## Molybdenum cofactor synthesis 1 (MOCS1) in Sus scrofa [F1RVP4]

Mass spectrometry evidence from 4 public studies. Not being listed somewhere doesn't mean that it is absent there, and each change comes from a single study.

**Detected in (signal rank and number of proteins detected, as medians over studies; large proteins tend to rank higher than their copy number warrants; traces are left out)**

- kidney — rank 2000 of 3300 (1 study)
- jejunum — rank 2200 of 3500 (1 study)
- endometrium — rank 2700 of 5100 (1 study)
- anterior pituitary cells — rank 3400 of 6400 (1 study)